# Metabolites in hearts of sedentary Sprague-Dawley rats measured by GC-MS

Hearts were taken from sedentary adult Sprague-Dawley rats that served as the uninjured reference in a study of exercise training and ischemia-reperfusion injury. The tissue was extracted in acetonitrile and water, then derivatized with methoxyamine and trimethylsilyl groups for gas chromatography-mass spectrometry. This method detects small metabolites such as sugars, amino acids, organic acids, fatty acids and sterols.

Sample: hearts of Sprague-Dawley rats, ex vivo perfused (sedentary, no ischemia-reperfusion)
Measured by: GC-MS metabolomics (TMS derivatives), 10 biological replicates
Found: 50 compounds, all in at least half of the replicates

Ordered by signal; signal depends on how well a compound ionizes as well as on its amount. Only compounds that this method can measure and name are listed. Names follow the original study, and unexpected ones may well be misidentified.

Hexose; Phosphoric acid; Cholesterol; Stearic acid; Taurine: detected in 9 of 10; Glutamic acid; Palmitic acid; Glutamine: detected in 9 of 10; 2-Aminoadipic acid; Creatinine; AMP; Pyrophosphate; myo-Inositol; Aspartic acid; Lysine; Arachidonic acid or Eicosapentaenoic acid; Hypotaurine; Phosphoethanolamine: detected in 8 of 10; Linoleic acid: detected in 9 of 10; Lactic acid: detected in 9 of 10; Benzoic acid: detected in 9 of 10; Alanine; Glycine; Citric acid or Isocitric acid: detected in 9 of 10; Glycerol: detected in 9 of 10; Serine; Docosahexaenoic acid: detected in 7 of 10; Glycerol 3-phosphate.
Myristic acid or Pentadecanol; Methylphosphate: detected in 9 of 10; Threonine; Dehydroascorbic acid; Malic acid: detected in 7 of 10; Spermidine: detected in 9 of 10; Glucose 6-phosphate; Heptadecanoic acid or Octadecanol; Squalene: detected in 9 of 10; Ketohexose: detected in 8 of 10; Histidine: detected in 9 of 10; 2-Hydroxypyridine: detected in 9 of 10; Pantothenic acid; alpha-Tocopherol; Succinic acid: detected in 5 of 10; Ethanolamine: detected in 8 of 10; Fumaric acid: detected in 9 of 10; Proline: detected in 8 of 10; Oleic acid: detected in 7 of 10; Pyruvic acid: detected in 9 of 10; Spermine: detected in 6 of 10; Adenine: detected in 8 of 10.

Heart-typical metabolites such as taurine, glutamate, glutamine, creatinine and AMP are prominent alongside hexose sugar and free fatty acids. Ranks reflect GC-MS detector response for each derivative, which differs between compounds.